# Sus scrofa RB binding protein 9, serine hydrolase (RBBP9)

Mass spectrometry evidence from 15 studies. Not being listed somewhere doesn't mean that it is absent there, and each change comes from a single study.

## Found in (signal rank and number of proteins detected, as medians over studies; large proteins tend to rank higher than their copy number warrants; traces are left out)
- liver [rank 890 of 3700 (2 studies, 690 to 1100)]
- kidney [rank 1400 of 3300 (1 study)]
- lung [rank 2100 of 6100 (1 study)]
- lung [rank 1900 of 4600 (1 study)]
- pancreas [rank 2300 of 6500 (2 studies, 1800 to 2700)]
- cerebral cortex [rank 1900 of 4600 (1 study)]
- caudate nucleus [rank 2000 of 5100 (1 study)]
- right ventricle [rank 2200 of 5000 (1 study)]
- endometrium [rank 2200 of 5100 (1 study)]
- left ventricle [rank 2300 of 5000 (1 study)]
- left atrium [rank 2600 of 5200 (1 study)]
- lung lower lobe [rank 2000 of 3200 (1 study)]
- right atrium [rank 2600 of 5200 (1 study)]
- granulosa cells [rank 2400 of 4300 (1 study)]
- pancreatic ductal organoids [rank 3800 of 8300 (1 study)]
- pituitary gland [rank 3400 of 6400 (1 study)]
- longissimus dorsi muscle [rank 3400 of 5100 (1 study)]

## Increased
- longissimus dorsi muscle of large-body Lijiang pigs | 6 months vs 0 months old, large-body Lijiang pigs | 2.5-fold (n=3)
- longissimus dorsi muscle of small-body Lijiang pigs | 6 months vs 0 months old, small-body Lijiang pigs | 2.6-fold (n=3)